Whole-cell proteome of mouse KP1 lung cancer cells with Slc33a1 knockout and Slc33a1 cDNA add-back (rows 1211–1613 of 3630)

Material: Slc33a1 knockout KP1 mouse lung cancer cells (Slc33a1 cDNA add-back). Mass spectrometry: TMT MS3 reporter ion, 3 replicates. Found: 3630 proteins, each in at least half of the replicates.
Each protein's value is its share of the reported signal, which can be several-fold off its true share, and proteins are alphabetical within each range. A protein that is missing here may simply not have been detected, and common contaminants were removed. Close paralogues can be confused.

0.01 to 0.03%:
Gene name	Accession	Name
Aars2	Q14CH7	Alanine--tRNA ligase, mitochondrial
Acbd5	E9QNH7	Acyl-CoA-binding domain-containing protein 5
Acot13	Q9CQR4	Acyl-coenzyme A thioesterase 13
Actr1b	Q8R5C5	Beta-centractin
Adam10	O35598	Disintegrin and metalloproteinase domain-containing protein 10
Adam17	E9PXU2	Disintegrin and metalloproteinase domain-containing protein 17
Adpgk	A0A1L1SSF2	ADP-dependent glucokinase
Agfg1	A0A087WR52	Arf-GAP domain and FG repeat-containing protein 1
Aimp2	Q8R010	Aminoacyl tRNA synthase complex-interacting multifunctional protein 2
Akap9	E9QQ10	A-kinase anchor protein 9
Aldh3a2	B1ATI0	Aldehyde dehydrogenase
Alg2	Q9DBE8	Alpha-1,3/1,6-mannosyltransferase ALG2
Anapc1	P53995	Anaphase-promoting complex subunit 1
Anapc5	Q8BTZ4	Anaphase-promoting complex subunit 5
Ano6	A0A2I3BPX3	Anoctamin
Antxr2	A0A0G2JE26	Anthrax toxin receptor
Apmap	Q9D7N9	Adipocyte plasma membrane-associated protein
Apobr	Q8VBT6	Apolipoprotein B receptor
Apoo	Q9DCZ4	MICOS complex subunit Mic26
Arhgap1	A2AH25	Rho GTPase-activating protein 1
Arhgdia	Q99PT1	Rho GDP-dissociation inhibitor 1
Arl6ip5	Q8R5J9	PRA1 family protein 3
Arpc1b	Q91Z25	Actin-related protein 2/3 complex subunit
Arpc3	Q9JM76	Actin-related protein 2/3 complex subunit 3
Ascc3	E9PZJ8	Activating signal cointegrator 1 complex subunit 3
Atad1	Q9D5T0	Outer mitochondrial transmembrane helix translocase
Atf1	P81269	Cyclic AMP-dependent transcription factor ATF-1
Atl2	Q6PA06	Atlastin-2
Atp1b3	P97370	Sodium/potassium-transporting ATPase subunit beta-3
Atp2b1	G5E829	Plasma membrane calcium-transporting ATPase 1
Atp6ap2	Q9CYN9	Renin receptor
Atp6v1b2	P62814	V-type proton ATPase subunit B, brain isoform
Bckdha	Q3U3J1	2-oxoisovalerate dehydrogenase subunit alpha
Bclaf1	Q8K019	Bcl-2-associated transcription factor 1
Bphl	Q8R164	Serine hydrolase BPHL
Bptf	A2A654	Bromodomain PHD finger transcription factor
Brd3	Q8K2F0	Bromodomain-containing protein 3
Capg	Q99LB4	Capping protein (Actin filament), gelsolin-like
Capn2	O08529	Calpain-2 catalytic subunit
Cars1	Q9ER72	Cysteine--tRNA ligase, cytoplasmic
Cbfb	Q08024	Core-binding factor subunit beta
Cd276	Q8VE98	CD276 antigen
Cd63	P41731	CD63 antigen
Cdk11b	P24788	Cyclin-dependent kinase 11B
Cdk12	Q14AX6	Cyclin-dependent kinase 12
Cggbp1	Q8BHG9	CGG triplet repeat-binding protein 1
Chchd2	Q9D1L0	Coiled-coil-helix-coiled-coil-helix domain-containing protein 2
Chchd4	Q8VEA4	Mitochondrial intermembrane space import and assembly protein 40
Chchd6	Q91VN4	MICOS complex subunit Mic25
Chd1	P40201	Chromodomain-helicase-DNA-binding protein 1
Cisd1	Q91WS0	CDGSH iron-sulfur domain-containing protein 1
Clcc1	A2AEM2	Chloride channel CLIC-like protein 1
Cldn6	Q9Z262	Claudin-6
Clpb	Q8CCN6	Caseinolytic peptidase B protein homolog
Clta	Q6PFA2	Clathrin light chain
Cluh	A0A0R4J140	Clustered mitochondria protein homolog
Cmas	A0A0R4J0B4	CMP-N-acetylneuraminic acid synthase
Cnbp	P53996	CCHC-type zinc finger nucleic acid binding protein
Cnpy2	Q9QXT0	Protein canopy homolog 2
Coa7	Q921H9	Cytochrome c oxidase assembly factor 7
Comt	O88587	Catechol O-methyltransferase
Copg2	Q9QXK3	Coatomer subunit gamma-2
Cr1l	Q64735	Complement component receptor 1-like protein
Crat	P47934	Carnitine O-acetyltransferase
Crkl	P47941	Crk-like protein
Csnk2b	P67871	Casein kinase II subunit beta
Cst3	P21460	Cystatin-C
Cstf2	Q8BIQ5	Cleavage stimulation factor subunit 2
Cstf3	Q99LI7	Cleavage stimulation factor subunit 3
Ctbp1	O88712	C-terminal-binding protein 1
Ctcf	Q61164	Transcriptional repressor CTCF
Ctr9	Q62018	RNA polymerase-associated protein CTR9 homolog
Ctsa	G3X8T3	Carboxypeptidase
Ctsc	P97821	Dipeptidyl peptidase 1
Cyb5b	Q9CQX2	Cytochrome b5 type B
Cyp20a1	Q8BKE6	Cytochrome P450 20A1
Dazap1	Q3UGB5	DAZ-associated protein 1
Dbnl	Q62418	Drebrin-like protein
Dcakd	Q8BHC4	Dephospho-CoA kinase domain-containing protein
Dctn4	Q8CBY8	Dynactin subunit 4
Ddx19a	Q61655	ATP-dependent RNA helicase DDX19A
Ddx27	Q921N6	Probable ATP-dependent RNA helicase DDX27
Dglucy	E9QMK9	D-glutamate cyclase, mitochondrial
Dhcr7	A0A140LIT2	7-dehydrocholesterol reductase
Dnajc11	Q5U458	DnaJ homolog subfamily C member 11
Dnajc2	P54103	DnaJ homolog subfamily C member 2
Dock7	A2A9M4	Dedicator of cytokinesis protein 7
Dpp3	Q99KK7	Dipeptidyl peptidase 3
Dpysl3	E9PWE8	Dihydropyrimidinase-related protein 3
Dut	Q9CQ43	Deoxyuridine 5'-triphosphate nucleotidohydrolase
Dync1li1	Q8R1Q8	Cytoplasmic dynein 1 light intermediate chain 1
Dync1li2	Q6PDL0	Cytoplasmic dynein 1 light intermediate chain 2
Ece1	Q4PZA2	Endothelin-converting enzyme 1
Ech1	O35459	Delta(3,5)-Delta(2,4)-dienoyl-CoA isomerase, mitochondrial
Eef1e1	Q9D1M4	Eukaryotic translation elongation factor 1 epsilon-1
Ehbp1l1	E9QP49	EH domain-binding protein 1-like protein 1
Eif4h	Q9WUK2	Eukaryotic translation initiation factor 4H
Emd	O08579	Emerin
Epha4	Q03137	Ephrin type-A receptor 4
Eps15l1	Q60902	Epidermal growth factor receptor substrate 15-like 1
Ero1a	Q8R180	ERO1-like protein alpha
Ethe1	Q9DCM0	Persulfide dioxygenase ETHE1, mitochondrial
Exd2	Q8VEG4	Exonuclease 3'-5' domain-containing protein 2
Exosc10	P56960	Exosome complex component 10
F11r	O88792	Junctional adhesion molecule A
Fads1	Q920L1	Acyl-CoA (8-3)-desaturase
Fads3	Q9JJE7	Fatty acid desaturase 3
Farp1	F8VPU2	FERM, ARHGEF and pleckstrin domain-containing protein 1
Fastkd5	A0A0R4J291	FAST kinase domain-containing protein 5, mitochondrial
Fen1	Q91Z50	Flap endonuclease 1
Fhl2	O70433	Four and a half LIM domains protein 2
Fnbp4	A0A0R4IZZ6	Formin-binding protein 4
Ftsj3	Q9DBE9	pre-rRNA 2'-O-ribose RNA methyltransferase FTSJ3
Galk1	Q9R0N0	Galactokinase
Galnt2	Q6PB93	Polypeptide N-acetylgalactosaminyltransferase 2
Gatad2a	E9QMN5	Transcriptional repressor p66 alpha
Gemin5	A2AFQ9	Gem-associated protein 5
Gfm2	Q8R2Q4	Ribosome-releasing factor 2, mitochondrial
Gigyf2	Q6Y7W8	GRB10-interacting GYF protein 2
Gk	Q64516	Glycerol kinase
Glod4	Q9CPV4	Glyoxalase domain-containing protein 4
Glrx5	Q80Y14	Glutaredoxin-related protein 5, mitochondrial
Gm9774	A0A0A6YVU8	Predicted pseudogene 9774
Gna11	P21278	Guanine nucleotide-binding protein subunit alpha-11
Gnai3	Q9DC51	Guanine nucleotide-binding protein G(i) subunit alpha-3
Gnaq	P21279	Guanine nucleotide-binding protein G(q) subunit alpha
Gnb2	E9QKR0	Guanine nucleotide-binding protein G(I)/G(S)/G(T) subunit beta-2
Gnpat	P98192	Dihydroxyacetone phosphate acyltransferase
Golph3	Q9CRA5	Golgi phosphoprotein 3
Gpat4	Q8K2C8	Glycerol-3-phosphate acyltransferase 4
Gpatch8	A2A6A1	G patch domain-containing protein 8
Gpi	P06745	Glucose-6-phosphate isomerase
Grb2	Q60631	Growth factor receptor-bound protein 2
Gtf3c4	Q8BMQ2	General transcription factor 3C polypeptide 4
H2-D1	G3UZP7	H-2 class I histocompatibility antigen, D-K alpha chain
H3-5	P02301	Histone H3.3C
H4c1	P62806	Histone H4
Hars1	Q61035	Histidine--tRNA ligase, cytoplasmic
Hars2	Q99KK9	Histidine--tRNA ligase, mitochondrial
Hccs	P53702	Holocytochrome c-type synthase
Hdac3	O88895	Histone deacetylase 3
Hibadh	Q99L13	3-hydroxyisobutyrate dehydrogenase, mitochondrial
Hmgn1	P18608	Non-histone chromosomal protein HMG-14
Hnrnpa0	Q9CX86	Heterogeneous nuclear ribonucleoprotein A0
Hnrnpc	Q9Z204	Heterogeneous nuclear ribonucleoproteins C1/C2
Hnrnpdl	D3YTQ3	Heterogeneous nuclear ribonucleoprotein D-like
Htra2	Q9JIY5	Serine protease HTRA2, mitochondrial
Idh1	O88844	Isocitrate dehydrogenase [NADP] cytoplasmic
Idi1	G3XA48	Isopentenyl-diphosphate Delta-isomerase
Ints7	A0A0R4J0E4	Integrator complex subunit 7
Ipo4	Q8VI75	Importin-4
Ipo5	Q8BKC5	Importin-5
Itm2b	O89051	Integral membrane protein 2B
Kdm5c	P41230	Lysine-specific demethylase 5C
Kirrel1	Q80W68	Kin of IRRE-like protein 1
Kpna3	O35344	Importin subunit alpha-4
Kpna4	A0A0B4J1E7	Importin subunit alpha-3
Lama5	Q61001	Laminin subunit alpha-5
Lamp2	P17047	Lysosome-associated membrane glycoprotein 2
Lamtor1	Q9CQ22	Ragulator complex protein LAMTOR1
Larp4	G3X9Q6	La-related protein 4
Lars2	Q8VDC0	Probable leucine--tRNA ligase, mitochondrial
Ldah	Q8BVA5	Lipid droplet-associated hydrolase
Lig3	K4DI59	DNA ligase
Limd2	Q8BGB5	LIM domain-containing protein 2
Lmnb2	A0A0R4J0Q5	Lamin-B2
Lrrc1	Q80VQ1	Leucine-rich repeat-containing protein 1
Lrrc47	E9PV22	Leucine-rich repeat-containing protein 47
Luc7l	Q9CYI4	Putative RNA-binding protein Luc7-like 1
Man1a2	P39098	Mannosyl-oligosaccharide 1,2-alpha-mannosidase IB
Map2	A0A668KLC6	Microtubule-associated protein
Mat2a	Q3THS6	S-adenosylmethionine synthase isoform type-2
Matr3	Q8K310	Matrin-3
Mbnl1	G3X9Q0	Muscleblind-like protein 1
Mcat	Q8R3F5	Malonyl-CoA-acyl carrier protein transacylase, mitochondrial
Mccc2	Q3ULD5	Methylcrotonoyl-CoA carboxylase beta chain, mitochondrial
Mcl1	P97287	Induced myeloid leukemia cell differentiation protein Mcl-1 homolog
Mcm3ap	Q9WUU9	Germinal-center associated nuclear protein
Mcub	Q810S1	Calcium uniporter regulatory subunit MCUb, mitochondrial
Mdh1	P14152	Malate dehydrogenase, cytoplasmic
Mecr	Q9DCS3	Enoyl-[acyl-carrier-protein] reductase, mitochondrial
Med1	Q925J9	Mediator of RNA polymerase II transcription subunit 1
Morf4l2	Q9R0Q4	Mortality factor 4-like protein 2
Mpst	Q99J99	3-mercaptopyruvate sulfurtransferase
Mrpl15	Q9CPR5	Large ribosomal subunit protein uL15m
Mrpl24	Q9CQ06	Large ribosomal subunit protein uL24m
Mrpl37	Q921S7	Large ribosomal subunit protein mL37
Mrpl39	Q9JKF7	Large ribosomal subunit protein mL39
Mrpl46	Q9EQI8	Large ribosomal subunit protein mL46
Mrpl9	Q99N94	Large ribosomal subunit protein bL9m
Mrps15	Q9DC71	Small ribosomal subunit protein uS15m
Mrps35	A0A0R4J0L6	28S ribosomal protein S35, mitochondrial
Mrps9	Q9D7N3	Small ribosomal subunit protein uS9m
Mrto4	Q9D0I8	mRNA turnover protein 4 homolog
Msln	A0A494B9A6	Mesothelin
Mtap	Q9CQ65	S-methyl-5'-thioadenosine phosphorylase
Mtarc2	Q922Q1	Mitochondrial amidoxime reducing component 2
Mtif2	Q91YJ5	Translation initiation factor IF-2, mitochondrial
Myl12b	Q3THE2	Myosin regulatory light chain 12B
Naa25	Q8BWZ3	N-alpha-acetyltransferase 25, NatB auxiliary subunit
Naglu	O88325	Alpha-N-acetylglucosaminidase
Ncln	Q8VCM8	BOS complex subunit NCLN
Ndc1	Q8VCB1	Nucleoporin NDC1
Ndufa12	A0A0R4J275	NADH dehydrogenase [ubiquinone] 1 alpha subcomplex subunit 12
Ndufa9	Q9DC69	NADH dehydrogenase [ubiquinone] 1 alpha subcomplex subunit 9, mitochondrial
Ndufb4	Q9CQC7	NADH dehydrogenase [ubiquinone] 1 beta subcomplex subunit 4
Ndufs6	P52503	NADH dehydrogenase [ubiquinone] iron-sulfur protein 6, mitochondrial
Ndufs7	Q9DC70	NADH dehydrogenase [ubiquinone] iron-sulfur protein 7, mitochondrial
Nfs1	Q9Z1J3	Cysteine desulfurase
Nmd3	Q99L48	60S ribosomal export protein NMD3
Noc2l	J3QK52	Nucleolar complex protein 2 homolog
Nop14	Q8R3N1	Nucleolar protein 14
Nploc4	P60670	Nuclear protein localization protein 4 homolog
Nptn	P97300	Neuroplastin
Nrde2	Q80XC6	Nuclear exosome regulator NRDE2
Nsrp1	Q5NCR9	Nuclear speckle splicing regulatory protein 1
Nt5c3a	Q9D020	Cytosolic 5'-nucleotidase 3A
Nudt21	Q9CQF3	Cleavage and polyadenylation specificity factor subunit 5
Nup88	Q8CEC0	Nuclear pore complex protein Nup88
Oga	Q9EQQ9	Protein O-GlcNAcase
Otub1	Q7TQI3	Ubiquitin thioesterase OTUB1
P3h1	A6PW84	Procollagen-proline 3-dioxygenase
Pacsin3	Q99JB8	Protein kinase C and casein kinase II substrate protein 3
Pafah1b3	Q61205	Platelet-activating factor acetylhydrolase IB subunit alpha1
Pak1ip1	Q9DCE5	p21-activated protein kinase-interacting protein 1
Pak2	Q8CIN4	Serine/threonine-protein kinase PAK 2
Pdcd5	P56812	Programmed cell death protein 5
Pdhx	Q8BKZ9	Pyruvate dehydrogenase protein X component, mitochondrial
Pdlim5	Q8CI51	PDZ and LIM domain protein 5
Pdlim7	Q3TJD7	PDZ and LIM domain protein 7
Pdzd8	B9EJ80	PDZ domain-containing protein 8
Pelp1	Q9DBD5	Proline-, glutamic acid- and leucine-rich protein 1
Pes1	Q5SQ20	Pescadillo homolog
Pex14	Q9R0A0	Peroxisomal membrane protein PEX14
Pfdn4	Q3UWL8	Prefoldin subunit 4
Pfdn5	Q9WU28	Prefoldin subunit 5
Pfkl	P12382	ATP-dependent 6-phosphofructokinase, liver type
Piezo1	F7AC58	Piezo-type mechanosensitive ion channel component
Plin2	P43883	Perilipin-2
Pnkp	G5E8N7	Bifunctional polynucleotide phosphatase/kinase
Podxl	Q9R0M4	Podocalyxin
Pogz	Q8BZH4	Pogo transposable element with ZNF domain
Ppan	Q91YU8	Suppressor of SWI4 1 homolog
Ppic	P30412	Peptidyl-prolyl cis-trans isomerase C
Ppih	A2BGI8	Peptidyl-prolyl cis-trans isomerase
Ppp3r1	Q63810	Calcineurin subunit B type 1
Ppp4r3a	E9Q481	Serine/threonine-protein phosphatase 4 regulatory subunit 3A
Pqbp1	Q91VJ5	Polyglutamine-binding protein 1
Prdx3	P20108	Thioredoxin-dependent peroxide reductase, mitochondrial
Prkaca	P05132	cAMP-dependent protein kinase catalytic subunit alpha
Prkca	Q4VA93	Protein kinase C
Prkcd	P28867	Protein kinase C delta type
Prmt5	A0A0R4J049	Protein arginine N-methyltransferase 5
Prps1l3	G3UXL2	Ribose-phosphate diphosphokinase
Psma2	P49722	Proteasome subunit alpha type-2
Psma3	O70435	Proteasome subunit alpha type-3
Psma6	Q9QUM9	Proteasome subunit alpha type-6
Psmd6	Q99JI4	26S proteasome non-ATPase regulatory subunit 6
Psmd8	Q9CX56	26S proteasome non-ATPase regulatory subunit 8
Ptges2	Q8BWM0	Prostaglandin E synthase 2
Ptges3	Q9R0Q7	Prostaglandin E synthase 3
Ptk7	Q8BKG3	Inactive tyrosine-protein kinase 7
Ptma	P26350	Prothymosin alpha
Ptpra	Q91V35	Receptor-type tyrosine-protein phosphatase alpha
Ptrh2	Q8R2Y8	Peptidyl-tRNA hydrolase 2, mitochondrial
Pum3	A0A0N4SUH4	Pumilio homolog 3
Pura	P42669	Transcriptional activator protein Pur-alpha
Pusl1	A2ADA5	tRNA pseudouridine synthase-like 1
Pvr	Q8K094	Poliovirus receptor
Pygb	Q8CI94	Glycogen phosphorylase, brain form
Rab10	P61027	Ras-related protein Rab-10
Rab11fip5	A0A0N4SW73	Rab11 family-interacting protein 5
Rab12	A2CG35	Ras-related protein Rab-12
Rab1b	A0A494B945	Ras-related protein Rab-1B
Rab8a	P55258	Ras-related protein Rab-8A
Rad21	Q61550	Double-strand-break repair protein rad21 homolog
Ralb	Q9JIW9	Ras-related protein Ral-B
Ranbp1	P34022	Ran-specific GTPase-activating protein
Rbm10	Q99KG3	RNA-binding protein 10
Rbm14	Q8C2Q3	RNA-binding protein 14
Rbm25	B2RY56	RNA-binding protein 25
Rbm27	Q5SFM8	RNA-binding protein 27
Rbm3	O89086	RNA-binding protein 3
Rbm47	D3Z113	RNA-binding protein 47
Rcl1	Q9JJT0	RNA 3'-terminal phosphate cyclase-like protein
Rdh10	Q8VCH7	Retinol dehydrogenase 10
Rdh11	Q9QYF1	Retinol dehydrogenase 11
Rer1	Q9CQU3	Protein RER1
Rfc4	Q3UI84	Replication factor C subunit 4
Rhoa	Q9QUI0	Transforming protein RhoA
Rhog	P84096	Rho-related GTP-binding protein RhoG
Rpl22l1	Q9D7S7	Ribosomal protein eL22-like 1
Rpl26	P61255	Large ribosomal subunit protein uL24
Rprd1a	Q8VDS4	Regulation of nuclear pre-mRNA domain-containing protein 1A
Rprd1b	Q9CSU0	Regulation of nuclear pre-mRNA domain-containing protein 1B
Rprd2	Q6NXI6	Regulation of nuclear pre-mRNA domain-containing protein 2
Rps14	P62264	Small ribosomal subunit protein uS11
Rps15a	P62245	Small ribosomal subunit protein uS8
Rps19	Q9CZX8	Small ribosomal subunit protein eS19
Rps19bp1	Q8C6B9	Active regulator of SIRT1
Rras2	P62071	Ras-related protein R-Ras2
Rtf1	A2AQ19	RNA polymerase-associated protein RTF1 homolog
S100a6	P14069	Protein S100-A6
Sacm1l	A0A5F8MPK9	Phosphatidylinositol-3-phosphatase SAC1
Safb	S4R1M2	Scaffold attachment factor B1
Sap130	J3QNK5	Histone deacetylase complex subunit SAP130
Sarnp	Q9D1J3	SAP domain-containing ribonucleoprotein
Sars2	Q9JJL8	Serine--tRNA ligase, mitochondrial
Scaf8	Q6DID3	SR-related and CTD-associated factor 8
Scfd2	Q8BTY8	Sec1 family domain-containing protein 2
Sdc1	P18828	Syndecan-1
Sdf2	A0A0R4IZW9	Stromal cell-derived factor 2
Sdhc	Q9CZB0	Succinate dehydrogenase cytochrome b560 subunit, mitochondrial
Septin2	P42208	Septin-2
Sf1	Q64213	Splicing factor 1
Sf3a2	G3UVU2	Splicing factor 3A subunit 2
Sgta	Q8BJU0	Small glutamine-rich tetratricopeptide repeat-containing protein alpha
Slc29a1	Q9JIM1	Equilibrative nucleoside transporter 1
Slc30a9	Q5IRJ6	Proton-coupled zinc antiporter SLC30A9, mitochondrial
Slc4a4	A0A668KM61	Anion exchange protein
Slk	O54988	STE20-like serine/threonine-protein kinase
Smpd4	Q6ZPR5	Sphingomyelin phosphodiesterase 4
Smu1	Q3UKJ7	WD40 repeat-containing protein SMU1
Snrpa	Q62189	U1 small nuclear ribonucleoprotein A
Snrpd3	P62320	Small nuclear ribonucleoprotein Sm D3
Snx2	Q9CWK8	Sorting nexin-2
Snx9	Q91VH2	Sorting nexin-9
Soat1	Q61263	Sterol O-acyltransferase 1
Spag9	Q58A65	C-Jun-amino-terminal kinase-interacting protein 4
Spcs1	Q9D958	Signal peptidase complex subunit 1
Spcs2	A0A140LHG8	Microsomal signal peptidase 25 kDa subunit
Spr	Q91XH5	Sepiapterin reductase
Sptlc1	O35704	Serine palmitoyltransferase 1
Srbd1	Q497V5	S1 RNA-binding domain-containing protein 1
Srp19	Q9D104	Signal recognition particle 19 kDa protein
Srsf7	Q8BL97	Serine/arginine-rich splicing factor 7
Ssr4	Q9D8L3	Signal sequence receptor subunit delta
Stam	P70297	Signal transducing adapter molecule 1
Stim2	I1E4X8	Stromal interaction molecule 2
Stmn1	P54227	Stathmin
Stub1	Q9WUD1	E3 ubiquitin-protein ligase CHIP
Stx18	Q8VDS8	Syntaxin-18
Stx7	Q8BH40	Syntaxin-7
Suds3	A0A0R4J243	Sin3 histone deacetylase corepressor complex component SDS3
Sun2	Q8BJS4	SUN domain-containing protein 2
Surf4	Q64310	Surfeit locus protein 4
Sytl5	Q80T23	Synaptotagmin-like protein 5
Taok1	Q5F2E8	Serine/threonine-protein kinase TAO1
Tbl1x	Q9QXE7	F-box-like/WD repeat-containing protein TBL1X
Tcea1	P10711	Transcription elongation factor A protein 1
Tes	Q921W7	Testin
Tfip11	Q9ERA6	Tuftelin-interacting protein 11
Timm23	Q9CXU4	Mitochondrial import inner membrane translocase subunit TIM23
Timm8b	P62077	Mitochondrial import inner membrane translocase subunit Tim8 B
Tm9sf3	Q9ET30	Transmembrane 9 superfamily member 3
Tmed9	Q99KF1	Transmembrane emp24 domain-containing protein 9
Tmem115	Q9WUH1	Transmembrane protein 115
Tmem165	P52875	Putative divalent cation/proton antiporter TMEM165
Tmf1	B9EKI3	TATA element modulatory factor
Tmlhe	Q91ZE0	Trimethyllysine dioxygenase, mitochondrial
Tmsb4x	P20065	Thymosin beta-4
Tnpo2	Q99LG2	Transportin-2
Tomm20	Q9DCC8	Mitochondrial import receptor subunit TOM20 homolog
Tomm22	Q9CPQ3	Mitochondrial import receptor subunit TOM22 homolog
Tpm3	P21107	Tropomyosin alpha-3 chain
Tpt1	P63028	Translationally-controlled tumor protein
Trim24	Q64127	Transcription intermediary factor 1-alpha
Trim25	Q61510	E3 ubiquitin/ISG15 ligase TRIM25
Trir	Q9D735	Telomerase RNA component interacting RNase
Trrap	A0A1D5RLL4	Transformation/transcription domain-associated protein
Tsg101	Q61187	Tumor susceptibility gene 101 protein
Tspan8	Q8R3G9	Tetraspanin-8
Twf2	Q9Z0P5	Twinfilin-2
Txlna	Q6PAM1	Alpha-taxilin
Txndc12	Q9CQU0	Thioredoxin domain-containing protein 12
Txnl1	A0A498WGD8	Thioredoxin-like protein 1
Tyw1	Q8BJM7	S-adenosyl-L-methionine-dependent tRNA 4-demethylwyosine synthase TYW1
Ube2j1	Q9JJZ4	Ubiquitin-conjugating enzyme E2 J1
Ube3a	O08759	Ubiquitin-protein ligase E3A
Ubqln1	Q8R317	Ubiquilin-1
Ubxn1	Q922Y1	UBX domain-containing protein 1
Uchl5	Q9WUP7	Ubiquitin carboxyl-terminal hydrolase isozyme L5
Ufl1	Q8CCJ3	E3 UFM1-protein ligase 1
Ufsp2	Q99K23	Ufm1-specific protease 2
Usp14	Q9JMA1	Ubiquitin carboxyl-terminal hydrolase 14
Usp39	Q3TIX9	Ubiquitin carboxyl-terminal hydrolase 39
Usp47	A0A1L1SV73	Ubiquitin carboxyl-terminal hydrolase 47
Usp48	Q3V0C5	Ubiquitin carboxyl-terminal hydrolase 48
Usp9x	P70398	Ubiquitin carboxyl-terminal hydrolase 9X
Vamp7	P70280	Vesicle-associated membrane protein 7
Vps29	Q9QZ88	Vacuolar protein sorting-associated protein 29
Vrk2	Q8BN21	Serine/threonine-protein kinase VRK2
Vwa8	Q8CC88	von Willebrand factor A domain-containing protein 8
Wbp11	Q923D5	WW domain-binding protein 11
Wnk1	P83741	Serine/threonine-protein kinase WNK1
Xab2	Q9DCD2	Pre-mRNA-splicing factor SYF1
Yars2	Q8BYL4	Tyrosine--tRNA ligase, mitochondrial
Ybx3	Q9JKB3	Y-box-binding protein 3
Zc3h4	Q6ZPZ3	Zinc finger CCCH domain-containing protein 4
Zmynd8	A2A484	Zinc finger, MYND-type-containing 8
Znf207	Q9JMD0	BUB3-interacting and GLEBS motif-containing protein ZNF207
Znf281	Q99LI5	Zinc finger protein 281
Znf622	Q91VY9	Cytoplasmic 60S subunit biogenesis factor ZNF622